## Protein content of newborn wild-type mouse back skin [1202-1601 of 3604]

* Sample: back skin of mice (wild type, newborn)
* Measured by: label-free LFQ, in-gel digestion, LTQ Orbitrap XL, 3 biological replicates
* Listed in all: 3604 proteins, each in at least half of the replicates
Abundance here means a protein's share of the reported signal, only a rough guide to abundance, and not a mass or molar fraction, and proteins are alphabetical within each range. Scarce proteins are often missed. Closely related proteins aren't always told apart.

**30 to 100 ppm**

| gene name | protein name |
| --- | --- |
| Abracl | Costars family protein ABRACL |
| Acadsb | Short/branched chain specific acyl-CoA dehydrogenase, mitochondrial |
| Acin1 | Apoptotic chromatin condensation inducer in the nucleus |
| Acot1 | Acyl-coenzyme A thioesterase 1 |
| Acot13 | Acyl-coenzyme A thioesterase 13 |
| Acot9/Acot10 | Acyl-coenzyme A thioesterase 9, mitochondrial |
| Adk | Adenosine kinase |
| Adrm1 | Proteasomal ubiquitin receptor ADRM1 |
| Agl | Glycogen debranching enzyme |
| Ago2 | Protein argonaute-2 |
| Alcam | CD166 antigen |
| Aldh16a1 | Aldehyde dehydrogenase family 16 member A1 |
| Aldh1l2 | Mitochondrial 10-formyltetrahydrofolate dehydrogenase |
| Aldh5a1 | Succinate-semialdehyde dehydrogenase, mitochondrial |
| Aldh9a1 | 4-trimethylaminobutyraldehyde dehydrogenase |
| Alox12b | Arachidonate 12-lipoxygenase, 12R-type |
| Ampd1 | AMP deaminase 1 |
| Anxa11 | Annexin A11 |
| Anxa8 | Annexin A8 |
| Aox4 | Aldehyde oxidase 4 |
| Ap2m1 | AP-2 complex subunit mu |
| Ap3b1 | AP-3 complex subunit beta-1 |
| Ap3d1 | AP-3 complex subunit delta-1 |
| Apcs | Serum amyloid P-component |
| Apob | Apolipoprotein B-100 |
| Arf6 | ADP-ribosylation factor 6 |
| Arl8b | ADP-ribosylation factor-like protein 8B |
| Atox1 | Copper transport protein ATOX1 |
| Atp1a2 | Sodium/potassium-transporting ATPase subunit alpha-2 |
| Atp2a3 | Sarcoplasmic/endoplasmic reticulum calcium ATPase 3 |
| Atp5pf | ATP synthase peripheral stalk subunit F6, mitochondrial |
| Atp6v1b2 | V-type proton ATPase subunit B, brain isoform |
| Atp6v1g1 | V-type proton ATPase subunit G 1 |
| Atp6v1h | V-type proton ATPase subunit H |
| Atxn10 | Ataxin-10 |
| AW551984 | von Willebrand factor A domain-containing protein 5A |
| B2m | Beta-2-microglobulin |
| Bckdha | 2-oxoisovalerate dehydrogenase subunit alpha, mitochondrial |
| Bcl2l13 | Bcl-2-like protein 13 |
| Bclaf1 | Bcl-2-associated transcription factor 1 |
| Bdh1 | D-beta-hydroxybutyrate dehydrogenase, mitochondrial |
| Blvra | Biliverdin reductase A |
| Bsg | Basigin |
| Bub3 | Mitotic checkpoint protein BUB3 |
| Bzw2 | eIF5-mimic protein 1 |
| Cab39 | Calcium-binding protein 39 |
| Calml3 | Calmodulin-like protein 3 |
| Cand2 | Cullin-associated NEDD8-dissociated protein 2 |
| Casp3 | Caspase-3 |
| Cast | Calpastatin |
| Cavin3 | Caveolae-associated protein 3 |
| Cbr2 | Carbonyl reductase [NADPH] 2 |
| Cbx1 | Chromobox protein homolog 1 |
| Cbx5 | Chromobox protein homolog 5 |
| Cd44 | CD44 antigen |
| Cdh11 | Cadherin-11 |
| Cdsn | Corneodesmosin |
| Cfb | Complement factor B |
| Cfd | Complement factor D |
| Chmp4b | Charged multivesicular body protein 4b |
| Chtop | Chromatin target of PRMT1 protein |
| Ckap5 | Cytoskeleton-associated protein 5 |
| Ckmt2 | Creatine kinase S-type, mitochondrial |
| Clint1 | Clathrin interactor 1 |
| Clu | Clusterin |
| Cluh | Clustered mitochondria protein homolog |
| Cnn3 | Calponin-3 |
| Col15a1 | Collagen alpha-1(XV) chain |
| Col18a1 | Collagen alpha-1(XVIII) chain |
| Colgalt1 | Procollagen galactosyltransferase 1 |
| Commd9 | COMM domain-containing protein 9 |
| Cope | Coatomer subunit epsilon |
| Cops2 | COP9 signalosome complex subunit 2 |
| Cops7a | COP9 signalosome complex subunit 7a |
| Coro1a | Coronin-1A |
| Cox6b1 | Cytochrome c oxidase subunit 6B1 |
| Cox7c | Cytochrome c oxidase subunit 7C, mitochondrial |
| Cp | Ceruloplasmin |
| Cpsf6 | Cleavage and polyadenylation specificity factor subunit 6 |
| Cpt1b | Carnitine O-palmitoyltransferase 1, muscle isoform |
| Crat | Carnitine O-acetyltransferase |
| Crip2 | Cysteine-rich protein 2 |
| Crk | Adapter molecule crk |
| Crtap | Cartilage-associated protein |
| Csnk1a1 | Casein kinase I isoform alpha |
| Csnk2a2 | Casein kinase II subunit alpha' |
| Csnk2b | Casein kinase II subunit beta |
| Csrp3 | Cysteine and glycine-rich protein 3 |
| Ctbp1 | C-terminal-binding protein 1 |
| Ctsc | Dipeptidyl peptidase 1 |
| Cul1 | Cullin-1 |
| Cul3 | Cullin-3 |
| Cyrib | CYFIP-related Rac1 interactor B |
| Dcakd | Dephospho-CoA kinase domain-containing protein |
| Ddah1 | N(G),N(G)-dimethylarginine dimethylaminohydrolase 1 |
| Ddt | D-dopachrome decarboxylase |
| Ddx23 | Probable ATP-dependent RNA helicase DDX23 |
| Ddx6 | Probable ATP-dependent RNA helicase DDX6 |
| Dhfr | Dihydrofolate reductase |
| Dhrs1 | Dehydrogenase/reductase SDR family member 1 |
| Dnaja1 | DnaJ homolog subfamily A member 1 |
| Dnajc8 | DnaJ homolog subfamily C member 8 |
| Dnpep | Aspartyl aminopeptidase |
| Dpm1 | Dolichol-phosphate mannosyltransferase subunit 1 |
| Dpp4 | Dipeptidyl peptidase 4 |
| Drg1 | Developmentally-regulated GTP-binding protein 1 |
| Dync1li1 | Cytoplasmic dynein 1 light intermediate chain 1 |
| Dynlt1 | Dynein light chain Tctex-type 1 |
| Dysf | Dysferlin |
| Echdc1 | Ethylmalonyl-CoA decarboxylase |
| Edc4 | Enhancer of mRNA-decapping protein 4 |
| Eif1ax/Eif1a | Eukaryotic translation initiation factor 1A, X-chromosomal |
| Eif2a | Eukaryotic translation initiation factor 2A |
| Eif2s2 | Eukaryotic translation initiation factor 2 subunit 2 |
| Eif3k | Eukaryotic translation initiation factor 3 subunit K |
| Eif3m | Eukaryotic translation initiation factor 3 subunit M |
| Eif5b | Eukaryotic translation initiation factor 5B |
| Eloc | Elongin-C |
| Elp1 | Elongator complex protein 1 |
| Emc1 | ER membrane protein complex subunit 1 |
| Ergic1 | Endoplasmic reticulum-Golgi intermediate compartment protein 1 |
| Esyt2 | Extended synaptotagmin-2 |
| Etf1 | Eukaryotic peptide chain release factor subunit 1 |
| Farsb | Phenylalanine--tRNA ligase beta subunit |
| Fbn1 | Fibrillin-1 |
| Fmo1 | Flavin-containing monooxygenase 1 |
| Fubp3 | Far upstream element (FUSE) binding protein 3 |
| Fundc2 | FUN14 domain-containing protein 2 |
| Fxr1 | RNA-binding protein FXR1 |
| Gaa | Lysosomal alpha-glucosidase |
| Galk1 | Galactokinase |
| Gba1 | Lysosomal acid glucosylceramidase |
| Gdi1 | Rab GDP dissociation inhibitor alpha |
| Gfpt1 | Glutamine--fructose-6-phosphate aminotransferase [isomerizing] 1 |
| Glg1 | Golgi apparatus protein 1 |
| Glrx | Glutaredoxin-1 |
| Gmfb | Glia maturation factor beta |
| Gnaq | Guanine nucleotide-binding protein G(q) subunit alpha |
| Gnb2 | Guanine nucleotide-binding protein G(I)/G(S)/G(T) subunit beta-2 |
| Gng12 | Guanine nucleotide-binding protein G(I)/G(S)/G(O) subunit gamma-12 |
| Golim4 | Golgi integral membrane protein 4 |
| Gpd2 | Glycerol-3-phosphate dehydrogenase, mitochondrial |
| Gpx3 | Glutathione peroxidase 3 |
| Gpx8 | Probable glutathione peroxidase 8 |
| Grb2 | Growth factor receptor-bound protein 2 |
| Grhpr | Glyoxylate reductase/hydroxypyruvate reductase |
| Grpel1 | GrpE protein homolog 1, mitochondrial |
| Gsta1/Gsta2 | Glutathione S-transferase A1 |
| Gys1 | Glycogen [starch] synthase, muscle |
| H6pd | GDH/6PGL endoplasmic bifunctional protein |
| Hbz | Hemoglobin subunit zeta |
| Hcfc1 | Host cell factor 1 |
| Hdhd2 | Haloacid dehalogenase-like hydrolase domain-containing protein 2 |
| Hebp1 | Heme-binding protein 1 |
| Hexb | Beta-hexosaminidase subunit beta |
| Hmbs | Porphobilinogen deaminase |
| Hmgcl | Hydroxymethylglutaryl-CoA lyase, mitochondrial |
| Hnrnpdl | Heterogeneous nuclear ribonucleoprotein D-like |
| Hnrnpul1 | Heterogeneous nuclear ribonucleoprotein U-like protein 1 |
| Hras | GTPase HRas |
| Hspb2 | Heat shock protein beta-2 |
| Hspb7 | Heat shock protein beta-7 |
| Huwe1 | E3 ubiquitin-protein ligase HUWE1 |
| Ighg1 | Immunoglobulin heavy constant gamma 1 (G1m marker) |
| Ighg2b | Immunoglobulin heavy constant gamma 2B |
| Ighg2c | Ig gamma-2A chain C region secreted form |
| Ilk | Scaffold protein ILK |
| Impa1 | Inositol monophosphatase 1 |
| Ipo11 | Importin-11 |
| Ipo4 | Importin-4 |
| Isoc2a | Isochorismatase domain-containing protein 2A |
| Itih3 | Inter-alpha-trypsin inhibitor heavy chain H3 |
| Itpa | Inosine triphosphate pyrophosphatase |
| Krt28 | Keratin, type I cytoskeletal 28 |
| Krt73 | Keratin, type II cytoskeletal 73 |
| Lamp2 | Lysosome-associated membrane glycoprotein 2 |
| Larp1 | La-related protein 1 |
| Lbr | Delta(14)-sterol reductase LBR |
| Lima1 | LIM domain and actin-binding protein 1 |
| Lipe | Hormone-sensitive lipase |
| Lman1 | Protein ERGIC-53 |
| Lmcd1 | LIM and cysteine-rich domains protein 1 |
| Lpp | Lipoma-preferred partner homolog |
| Lrrc47 | Leucine-rich repeat-containing protein 47 |
| Ly6g6c | Lymphocyte antigen 6 complex locus protein G6c |
| Macroh2a2 | Core histone macro-H2A.2 |
| Man2c1 | Alpha-mannosidase 2C1 |
| Manf | Mesencephalic astrocyte-derived neurotrophic factor |
| Maob | Amine oxidase [flavin-containing] B |
| Map2 | Microtubule-associated protein 2 |
| Map2k1 | Dual specificity mitogen-activated protein kinase kinase 1 |
| Mapk14 | Mitogen-activated protein kinase 14 |
| Mapk3 | Mitogen-activated protein kinase 3 |
| Mdn1 | Midasin |
| Mdp1 | Magnesium-dependent phosphatase 1 |
| Mgll | Monoglyceride lipase |
| Mia3 | Transport and Golgi organization protein 1 homolog |
| Mrpl12 | Large ribosomal subunit protein bL12m |
| Mrps31 | Small ribosomal subunit protein mS31 |
| Msh2 | DNA mismatch repair protein Msh2 |
| Mtarc2 | Mitochondrial amidoxime reducing component 2 |
| Mtdh | Protein LYRIC |
| Mtrex | Exosome RNA helicase MTR4 |
| Mtx2 | Metaxin-2 |
| Mybpc2 | Myosin-binding protein C, fast-type |
| Mycbp | c-Myc-binding protein |
| Myg1 | MYG1 exonuclease |
| Myh4 | Myosin-4 |
| Myl2 | Myosin regulatory light chain 2, ventricular/cardiac muscle isoform |
| Mylk | Myosin light chain kinase, smooth muscle |
| Myot | Myotilin |
| Myoz2 | Myozenin-2 |
| Naa10 | N-alpha-acetyltransferase 10 |
| Nae1 | NEDD8-activating enzyme E1 regulatory subunit |
| Nampt | Nicotinamide phosphoribosyltransferase |
| Nans | N-acetylneuraminate-9-phosphate synthase |
| Nars1 | Asparagine--tRNA ligase, cytoplasmic |
| Naxd | ATP-dependent (S)-NAD(P)H-hydrate dehydratase |
| Naxe | NAD(P)H-hydrate epimerase |
| Ncapd2 | Condensin complex subunit 1 |
| Nckap1 | Nck-associated protein 1 |
| Ncln | BOS complex subunit NCLN |
| Ndrg1 | Protein NDRG1 |
| Ndufa7 | NADH dehydrogenase [ubiquinone] 1 alpha subcomplex subunit 7 |
| Ndufab1 | Acyl carrier protein, mitochondrial |
| Ndufb6 | NADH dehydrogenase [ubiquinone] 1 beta subcomplex subunit 6 |
| Ndufb9 | NADH dehydrogenase [ubiquinone] 1 beta subcomplex subunit 9 |
| Ndufs4 | NADH dehydrogenase [ubiquinone] iron-sulfur protein 4, mitochondrial |
| Ndufs6 | NADH dehydrogenase [ubiquinone] iron-sulfur protein 6, mitochondrial |
| Ndufs8 | NADH dehydrogenase [ubiquinone] iron-sulfur protein 8, mitochondrial |
| Nedd4l | E3 ubiquitin-protein ligase NEDD4-like |
| Nedd8 | Ubiquitin-like protein NEDD8 |
| Niban1 | Protein Niban 1 |
| Nipsnap2 | Protein NipSnap homolog 2 |
| Nit2 | Omega-amidase NIT2 |
| Npc2 | NPC intracellular cholesterol transporter 2 |
| Nsf | Vesicle-fusing ATPase |
| Nt5c | 5'(3')-deoxyribonucleotidase, cytosolic type |
| Nt5dc2 | 5'-nucleotidase domain containing 2 |
| Nup133 | Nuclear pore complex protein Nup133 |
| Nup155 | Nuclear pore complex protein Nup155 |
| Nup160 | Nuclear pore complex protein Nup160 |
| Nup205 | Nucleoporin 205 |
| Nup98 | Nuclear pore complex protein Nup98-Nup96 |
| Nutf2 | Nuclear transport factor 2 |
| Ogt | UDP-N-acetylglucosamine--peptide N-acetylglucosaminyltransferase 110 kDa subunit |
| Pabpc4 | Polyadenylate-binding protein |
| Pafah1b1 | Platelet-activating factor acetylhydrolase IB subunit beta |
| Pak2 | Serine/threonine-protein kinase PAK 2 |
| Pbxip1 | Pre-B-cell leukemia transcription factor-interacting protein 1 |
| Pcca | Propionyl-CoA carboxylase alpha chain, mitochondrial |
| Pck1 | Phosphoenolpyruvate carboxykinase, cytosolic [GTP] |
| Pck2 | Phosphoenolpyruvate carboxykinase [GTP], mitochondrial |
| Pcmt1 | Protein-L-isoaspartate(D-aspartate) O-methyltransferase |
| Pcolce | Procollagen C-endopeptidase enhancer 1 |
| Pdcd10 | Programmed cell death protein 10 |
| Pdlim3 | PDZ and LIM domain protein 3 |
| Pds5b | Sister chromatid cohesion protein PDS5 homolog B |
| Pdxdc1 | Pyridoxal-dependent decarboxylase domain-containing protein 1 |
| Pdxk | Pyridoxal kinase |
| Pepd | Xaa-Pro dipeptidase |
| Pfas | Phosphoribosylformylglycinamidine synthase |
| Pfdn2 | Prefoldin subunit 2 |
| Pfdn5 | Prefoldin subunit 5 |
| Pfkp | ATP-dependent 6-phosphofructokinase, platelet type |
| Pgrmc2 | Membrane-associated progesterone receptor component 2 |
| Phpt1 | 14 kDa phosphohistidine phosphatase |
| Pitpnb | Phosphatidylinositol transfer protein beta isoform |
| Plaa | Phospholipase A-2-activating protein |
| Plbd1 | Phospholipase B-like 1 |
| Plcb3 | 1-phosphatidylinositol 4,5-bisphosphate phosphodiesterase beta-3 |
| Plgrkt | Plasminogen receptor (KT) |
| Plxnb2 | Plexin-B2 |
| Pmm2 | Phosphomannomutase 2 |
| Pnn | Pinin |
| Polr2b | DNA-directed RNA polymerase II subunit RPB2 |
| Ppil1 | Peptidyl-prolyl cis-trans isomerase-like 1 |
| Ppp1cb | Serine/threonine-protein phosphatase PP1-beta catalytic subunit |
| Ppp1r12a | Protein phosphatase 1 regulatory subunit 12A |
| Ppp2r2a | Serine/threonine-protein phosphatase 2A 55 kDa regulatory subunit B alpha isoform |
| Prelp | Prolargin |
| Prkar2a | cAMP-dependent protein kinase type II-alpha regulatory subunit |
| Prpf40a | Pre-mRNA-processing factor 40 homolog A |
| Prph | Peripherin |
| Prxl2a | Peroxiredoxin-like 2A |
| Prxl2b | Prostamide/prostaglandin F synthase |
| Psap | Prosaposin |
| Psip1 | PC4 and SFRS1-interacting protein |
| Psmd4 | 26S proteasome non-ATPase regulatory subunit 4 |
| Psmd5 | 26S proteasome non-ATPase regulatory subunit 5 |
| Ptbp3 | Polypyrimidine tract-binding protein 3 |
| Ptges2 | Prostaglandin E synthase 2 |
| Ptgr2 | Prostaglandin reductase 2 |
| Ptms | Parathymosin |
| Ptpn23 | Tyrosine-protein phosphatase non-receptor type 23 |
| Pycr1 | Pyrroline-5-carboxylate reductase 1, mitochondrial |
| Ralb | Ras-related protein Ral-B |
| Ranbp2 | E3 SUMO-protein ligase RanBP2 |
| Rap2b | Ras-related protein Rap-2b |
| Rbbp7 | Histone-binding protein RBBP7 |
| Rbm25 | RNA-binding protein 25 |
| Rbm8a | RNA-binding protein 8A |
| Rbp2 | Retinol-binding protein 2 |
| Rcc1 | Regulator of chromosome condensation |
| Reep5 | Receptor expression-enhancing protein 5 |
| Rps27l | Small ribosomal subunit protein eS27-like |
| Rras | Ras-related protein R-Ras |
| Rtn2 | Reticulon-2 |
| Safb | Scaffold attachment factor B1 |
| Sart1 | U4/U6.U5 tri-snRNP-associated protein 1 |
| Sart3 | Spliceosome associated factor 3, U4/U6 recycling protein |
| Scel | Sciellin |
| Scfd1 | Sec1 family domain-containing protein 1 |
| Scpep1 | Retinoid-inducible serine carboxypeptidase |
| Sdr9c7 | Short-chain dehydrogenase/reductase family 9C member 7 |
| Sec23b | Protein transport protein Sec23B |
| Sec24c | SEC24 homolog C, COPII coat complex component |
| Serpina3k | Serine (or cysteine) peptidase inhibitor, clade A, member 3K |
| Serpinb10 | Serpin B10 |
| Serpinb2 | Plasminogen activator inhibitor 2, macrophage |
| Serpinb3b | Serpin B10 |
| Serpinb3c | Serpin B10 |
| Sf3a3 | Splicing factor 3A subunit 3 |
| Sf3b5 | Splicing factor 3B subunit 5 |
| Sgpl1 | Sphingosine-1-phosphate lyase 1 |
| Sgta | Small glutamine-rich tetratricopeptide repeat-containing protein alpha |
| Sh3bgrl | Adapter Sh3bgrl |
| Shmt1 | Serine hydroxymethyltransferase, cytosolic |
| Skic8 | Superkiller complex protein 8 |
| Slc25a1 | Tricarboxylate transport protein, mitochondrial |
| Slc25a20 | Mitochondrial carnitine/acylcarnitine carrier protein |
| Slc25a24 | Mitochondrial adenyl nucleotide antiporter SLC25A24 |
| Smarcc2 | SWI/SNF complex subunit SMARCC2 |
| Snap23 | Synaptosomal-associated protein 23 |
| Snrnp40 | U5 small nuclear ribonucleoprotein 40 kDa protein |
| Snrpg | Small nuclear ribonucleoprotein G |
| Snu13 | NHP2-like protein 1 |
| Snx1 | Sorting nexin-1 |
| Snx12 | Sorting nexin-12 |
| Sparc | SPARC |
| Spart | Spartin |
| Spcs3 | Signal peptidase complex subunit 3 |
| Sri | Sorcin |
| Srp68 | Signal recognition particle subunit SRP68 |
| Srpk1 | SRSF protein kinase 1 |
| Srsf10 | Serine/arginine-rich splicing factor 10 |
| Srsf5 | Serine/arginine-rich splicing factor 5 |
| Ssr3 | Translocon-associated protein subunit gamma |
| Stat3 | Signal transducer and activator of transcription 3 |
| Stom | Stomatin |
| Stoml2 | Stomatin-like protein 2, mitochondrial |
| Stx12 | Syntaxin-12 |
| Suclg2 | Succinate--CoA ligase [GDP-forming] subunit beta, mitochondrial |
| Sugt1 | Protein SGT1 homolog |
| Sumo2 | Small ubiquitin-related modifier 2 |
| Supt5h | Transcription elongation factor SPT5 |
| Tagln | Transgelin |
| Tbca | Tubulin-specific chaperone A |
| Tcerg1 | Transcription elongation regulator 1 |
| Tdh | L-threonine 3-dehydrogenase, mitochondrial |
| Tf | Serotransferrin |
| Tfg | TFG protein |
| Tgfbi | Transforming growth factor-beta-induced protein ig-h3 |
| Timm13 | Mitochondrial import inner membrane translocase subunit Tim13 |
| Timm44 | Mitochondrial import inner membrane translocase subunit TIM44 |
| Timm50 | Mitochondrial import inner membrane translocase subunit TIM50 |
| Tjp1 | Tight junction protein 1 |
| Tmed2 | Transmembrane emp24 domain-containing protein 2 |
| Tmem14c | Transmembrane protein 14C |
| Tnks1bp1 | 182 kDa tankyrase-1-binding protein |
| Tnnc1 | Troponin C, slow skeletal and cardiac muscles |
| Tnnt1 | Troponin T, slow skeletal muscle |
| Tnpo2 | Transportin-2 |
| Tollip | Toll-interacting protein |
| Tpd52 | Tumor protein D52 |
| Tpp1 | Tripeptidyl-peptidase 1 |
| Trip10 | Cdc42-interacting protein 4 |
| Tsnax | Translin-associated protein X |
| Tst | Thiosulfate sulfurtransferase |
| Ttll12 | Tubulin--tyrosine ligase-like protein 12 |
| Txndc17 | Thioredoxin domain-containing protein 17 |
| U2surp | U2 snRNP-associated SURP motif-containing protein |
| Uba6 | Ubiquitin-like modifier-activating enzyme 6 |
| Ubap2l | Ubiquitin-associated protein 2-like |
| Ube2k | Ubiquitin-conjugating enzyme E2 K |
| Ube2m | NEDD8-conjugating enzyme Ubc12 |
| Ubqln1 | Ubiquilin-1 |
| Usp14 | Ubiquitin carboxyl-terminal hydrolase 14 |
| Usp47 | Ubiquitin carboxyl-terminal hydrolase 47 |
| Usp7 | Ubiquitin carboxyl-terminal hydrolase 7 |
| Vamp8 | Vesicle-associated membrane protein 8 |
| Vapb | Vesicle-associated membrane protein-associated protein B |
| Vasp | Vasodilator-stimulated phosphoprotein |
| Vbp1 | Prefoldin subunit 3 |
| Vps4b | Vacuolar protein sorting-associated protein 4B |
| Xirp1 |  |
| Xpo5 | Exportin-5 |
| Xpo7 | Exportin-7 |
| Ykt6 | Synaptobrevin homolog YKT6 |
| Zyx | Zyxin |